Title: Mus musculus Tiprl (TIP41-like protein) (entries 1 to 167 of 335)

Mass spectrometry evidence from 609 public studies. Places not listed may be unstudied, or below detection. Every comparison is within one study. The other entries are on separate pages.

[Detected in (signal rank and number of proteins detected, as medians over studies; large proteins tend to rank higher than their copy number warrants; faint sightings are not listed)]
cortical astrocytes  rank 640 of 6500 (1 study)
Pfa1 cells  rank 600 of 4100 (1 study)
N9 microglia  rank 860 of 6300 (1 study)
γδT17 cells  rank 870 of 6100 (1 study)
inhibitory forebrain neurons  rank 690 of 3800 (1 study)
NSC-34 cells  rank 920 of 6300 (1 study)
tenocytes  rank 920 of 6200 (1 study)
subcutaneous adipose tissue  rank 1200 of 8700 (1 study)
spinal cord stem cell cultures  rank 910 of 4900 (1 study)
visceral adipose tissue  rank 1300 of 8700 (1 study)
cortical neurons (Mus musculus with West Nile virus)  rank 970 of 4800 (1 study)
C2C12 cells  rank 1100 of 6100 (2 studies, 900 to 1300)
nucleus pulposus  rank 950 of 4300 (1 study)
primary neurons  rank 1400 of 9200 (1 study)
cortical neurons  rank 1200 of 5200 (8 studies, middle half 1000 to 1500)
cultured hippocampal neurons  rank 1100 of 4400 (1 study)
natural killer cells  rank 1200 of 4600 (2 studies, 1100 to 1300)
neocortex  rank 1300 of 5100 (1 study)
CD4+ T cells  rank 1400 of 6600 (8 studies, middle half 1400 to 1800)
embryonic cerebral cortex  rank 1400 of 6200 (2 studies, 1300 to 1500)
peripheral nerve  rank 990 of 2900 (1 study)
reticulocytes  rank 820 of 2000 (1 study)
MH22a cells  rank 1500 of 6300 (1 study)
marginal zone B cells  rank 1300 of 4900 (1 study)
lung fibroblasts  rank 1500 of 7100 (1 study)
splenic marginal zone B cells  rank 1300 of 4900 (1 study)
gastruloids  rank 1300 of 5000 (1 study)
microglia  rank 1500 of 6000 (9 studies, middle half 1200 to 1700)
pericytes  rank 1400 of 5000 (1 study)
neural retina  rank 1500 of 6200 (2 studies, 1300 to 1700)
forearm bone  rank 1500 of 6400 (1 study)
peritoneal mast cells  rank 1300 of 4700 (1 study)
sciatic nerve  rank 1400 of 5500 (6 studies, 1000 to 2300)
anterior presomitic mesoderm  rank 1700 of 7500 (1 study)
AML cells  rank 1500 of 5600 (1 study)
peritoneal exudate cells  rank 1400 of 4700 (1 study)
iKras PDAC cells  rank 1400 of 5100 (1 study)
embryo head  rank 1700 of 7400 (1 study)
Th2 cells  rank 1700 of 7200 (2 studies)
calvarial osteoblasts  rank 1400 of 4800 (1 study)
cultured microglia  rank 1700 of 7000 (1 study)
CD8+ T cells  rank 1600 of 6500 (14 studies, middle half 1400 to 2000)
blood plasma  rank 980 of 2400 (1 study)
cortical thymic epithelial cells  rank 1100 of 2900 (1 study)
blood myeloid cells  rank 1600 of 6000 (1 study)
spinal cord neural stem cells  rank 1500 of 5400 (1 study)
pelvis  rank 1600 of 6100 (1 study)
hypothalamus  rank 1400 of 5000 (8 studies, middle half 1100 to 1700)
lung neutrophils  rank 1300 of 4200 (1 study)
hippocampal neurons  rank 1800 of 7300 (2 studies, 980 to 2500)
primary myoblasts  rank 1600 of 6000 (1 study)
lens fiber cells  rank 990 of 2300 (1 study)
Hoxb8-derived macrophages  rank 1500 of 5100 (2 studies, 1100 to 1900)
preCFU-E bone marrow progenitors  rank 1400 of 4400 (1 study)
LM3 cells  rank 1600 of 5800 (1 study)
soleus muscle  rank 1500 of 4800 (5 studies, 840 to 2000)
neural progenitor cells  rank 1400 of 4600 (2 studies, 920 to 2000)
femur  rank 1700 of 6200 (1 study)
thymus  rank 1900 of 7800 (3 studies, 1000 to 3500)
cardiac outflow tract  rank 1700 of 6200 (1 study)
retinal progenitor cells  rank 1500 of 4700 (1 study)
somites  rank 1800 of 7500 (1 study)
pancreatic islets  rank 1800 of 7200 (4 studies, 1500 to 2800)
RAW264.7 cells (Mus musculus with Streptococcus suis)  rank 1100 of 2800 (1 study)
synovial fluid cells  rank 1200 of 3100 (1 study)
preMegE bone marrow progenitors  rank 1400 of 4200 (1 study)
cortico-hippocampal neurons  rank 1300 of 3800 (1 study)
posterior presomitic mesoderm  rank 1900 of 7400 (1 study)
striatum  rank 1600 of 5700 (7 studies, 1200 to 2900)
frontal cortex  rank 1600 of 5400 (2 studies, 1300 to 1900)
hepatoma cells  rank 2000 of 8600 (1 study)
lymph node T cells  rank 1800 of 7000 (1 study)
rectus femoris muscle  rank 1100 of 2700 (1 study)
T cells  rank 1700 of 6100 (3 studies, 1400 to 1900)
sperm  rank 1400 of 3800 (2 studies, 1300 to 1400)
nucleus accumbens  rank 1300 of 3600 (2 studies, 830 to 1900)
blood progenitor cells  rank 2000 of 8300 (1 study)
dentate gyrus  rank 1400 of 3800 (2 studies, 960 to 1800)
BV-2 cells  rank 1700 of 6100 (4 studies, 1500 to 3000)
podocytes  rank 1900 of 7400 (1 study)
Ba/F3 cells  rank 1600 of 4900 (3 studies, 1000 to 1600)
brain  rank 1600 of 5200 (40 studies, middle half 1400 to 2200)
olfactory bulb  rank 1400 of 3600 (3 studies, 1300 to 1700)
B16-F10 cells  rank 2000 of 7400 (1 study)
kidney glomerulus  rank 2100 of 8800 (1 study)
IMG microglial cells  rank 2000 of 7700 (2 studies, 1800 to 2300)
leukemia stem cells  rank 1800 of 6100 (2 studies, 1400 to 2100)
morula  rank 1500 of 4300 (2 studies, 1200 to 1800)
spinal cord macrophages  rank 2100 of 8400 (1 study)
Hepa 1-6 cells  rank 1800 of 6100 (2 studies, 1500 to 2100)
calvaria  rank 1600 of 4600 (1 study)
heart infarct border zone  rank 1300 of 2900 (1 study)
head  rank 1800 of 5800 (1 study)
brown adipose tissue  rank 1600 of 4600 (9 studies, middle half 1300 to 1800)
quadriceps muscle  rank 1500 of 4200 (2 studies, 930 to 2100)
neuroblastoma tumor  rank 2100 of 8200 (2 studies, 1900 to 2400)
pre-B cells  rank 1300 of 3000 (2 studies, 1100 to 1500)
round spermatids  rank 1900 of 6100 (2 studies, 1500 to 2200)
thoracic aorta  rank 2100 of 7900 (1 study)
blood basophils  rank 1400 of 3700 (1 study)
bone marrow pro/pre-B cells  rank 1500 of 4200 (1 study)
cytotoxic T cells  rank 1900 of 6600 (5 studies, 1600 to 2100)
activated B cells  rank 2100 of 7800 (2 studies, 2000 to 2300)
paw skin  rank 2000 of 6900 (2 studies, 1700 to 2300)
testis  rank 1800 of 5500 (8 studies, middle half 1700 to 2200)
cerebral cortex  rank 1700 of 5000 (13 studies, middle half 1600 to 2200)
ovary  rank 2000 of 6900 (2 studies, 1900 to 2200)
NIH-3T3 cells  rank 1700 of 4900 (7 studies, 990 to 2900)
pluripotent stem cells  rank 2000 of 7000 (1 study)
Paneth cells  rank 1700 of 4600 (1 study)
immortalized bone marrow-derived macrophages  rank 1800 of 5100 (3 studies, 1600 to 2500)
Paneth cells (Mus musculus with Salmonella enterica)  rank 1700 of 4600 (1 study)
heart left ventricle  rank 1600 of 4200 (5 studies, 1300 to 2300)
aorta  rank 1600 of 4400 (3 studies, 1200 to 2300)
spleen T cells  rank 1400 of 3300 (1 study)
bone marrow neutrophils  rank 1600 of 4000 (3 studies, 1500 to 2700)
LLC cells  rank 1800 of 5500 (1 study)
bEnd.3 cells  rank 1800 of 5300 (2 studies, 1600 to 2000)
C2C12 myoblasts  rank 1000 of 1700 (1 study)
retina  rank 1700 of 4500 (10 studies, middle half 1200 to 2200)
left ventricle  rank 1800 of 4900 (4 studies, 1700 to 2100)
cerebellum  rank 1900 of 5500 (9 studies, middle half 1300 to 2000)
cortex  rank 1600 of 4200 (3 studies, 930 to 1800)
ventral tegmental area  rank 1400 of 3200 (1 study)
MEF cells  rank 1800 of 5100 (1 study)
cerebrospinal fluid  rank 1300 of 2800 (1 study)
right ventricle  rank 1800 of 4900 (3 studies, 1700 to 2400)
spleen  rank 2100 of 6600 (11 studies, middle half 1700 to 2400)
cardiac endothelial cells  rank 1200 of 2100 (1 study)
bone marrow  rank 2200 of 7600 (2 studies, 2200 to 2300)
spleen B cells  rank 2000 of 5900 (2 studies, 1900 to 2100)
lung  rank 2000 of 6000 (16 studies, middle half 1500 to 2400)
8-cell embryo  rank 1600 of 3900 (2 studies, 1400 to 1900)
MutuDC cells  rank 2100 of 6400 (1 study)
C2C12 myotubes  rank 1600 of 3700 (4 studies, 860 to 2600)
diaphragm  rank 2100 of 6100 (1 study)
activated T cells  rank 1300 of 2300 (1 study)
hippocampus  rank 1800 of 4400 (38 studies, middle half 1300 to 2100)
kidney tubules  rank 2100 of 6100 (2 studies)
AML12 cells  rank 2000 of 5800 (2 studies, 1500 to 2600)
embryonic fibroblasts  rank 2100 of 5900 (20 studies, middle half 1600 to 2400)
adipose tissue  rank 2200 of 6500 (1 study)
Hoxb8 progenitor cells  rank 1900 of 4800 (1 study)
embryonic stem cells  rank 1900 of 5000 (23 studies, middle half 1500 to 2500)
muscle  rank 1600 of 3500 (1 study)
oocytes and preimplantation embryos  rank 1400 of 2600 (1 study)
dorsal root ganglion  rank 2400 of 7900 (3 studies, 1800 to 2900)
mast cells  rank 2200 of 6600 (1 study)
brainstem  rank 1900 of 5000 (2 studies, 1800 to 2000)
corpus callosum  rank 2000 of 5100 (2 studies, 1700 to 2300)
pancreatic cancer cells  rank 2300 of 7100 (1 study)
activated splenocytes  rank 2000 of 5000 (1 study)
splenic CD4+ T cells  rank 1200 of 1700 (1 study)
muscle-tendon junction  rank 1600 of 3400 (1 study)
neural stem cells  rank 1800 of 4000 (3 studies, 1500 to 1800)
gastrocnemius muscle  rank 1700 of 3800 (4 studies, 1400 to 2000)
colon  rank 1900 of 4400 (8 studies, middle half 1600 to 2400)
B cells  rank 2200 of 6000 (3 studies, 2100 to 4800)
Neuro-2a cells  rank 2400 of 6900 (3 studies, 740 to 2600)
mammary tumor cells  rank 1500 of 2800 (2 studies, 1500 to 1600)
colon epithelial cells  rank 2400 of 6800 (3 studies, 2100 to 3300)
late 2-cell embryo  rank 2100 of 5200 (2 studies, 2000 to 2200)
skin fibroblasts  rank 2100 of 5400 (1 study)
pancreatic epithelial cells  rank 2100 of 5400 (1 study)
spermatogonia  rank 2500 of 7300 (1 study)
granulosa cells  rank 1700 of 3200 (1 study)
pancreas  rank 2500 of 7400 (2 studies, 2200 to 2900)